# Trypanosoma cruzi C4B63_2g319 – C3H1-type domain-containing protein

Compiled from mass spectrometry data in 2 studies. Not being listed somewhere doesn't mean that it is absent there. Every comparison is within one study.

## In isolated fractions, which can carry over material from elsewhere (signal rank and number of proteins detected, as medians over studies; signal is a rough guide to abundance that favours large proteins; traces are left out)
cultured cells, soluble fraction; no. 470 of 2000 (1 study)

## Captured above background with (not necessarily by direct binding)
immunoprecipitates from Trypanosoma cruzi Dm28c epimastigote lysates | anti-eIF4E4 IP vs control IgG IP, nutritional stress | 8.7-fold (n=2)
tag pull-downs from Trypanosoma cruzi Dm28c epimastigotes expressing GFP-tagged proteins | eIF4E3-GFP pull-down vs GFP alone, nutritional stress | 2.2-fold (n=3)